Title: Enterococcus faecalis Small ribosomal subunit protein uS9 (rpsI)

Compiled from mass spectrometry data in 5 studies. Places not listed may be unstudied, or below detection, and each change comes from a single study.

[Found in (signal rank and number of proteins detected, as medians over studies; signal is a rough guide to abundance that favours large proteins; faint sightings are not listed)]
• biofilm (Proteus mirabilis with Enterococcus faecalis); rank 96 of 5000 (1 study)
• cultured cells; rank 100 of 1700 (3 studies, 58 to 140)

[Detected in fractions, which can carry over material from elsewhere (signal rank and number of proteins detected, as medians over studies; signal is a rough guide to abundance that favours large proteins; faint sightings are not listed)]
• cultured cells, soluble fraction; rank 12 of 1500 (1 study)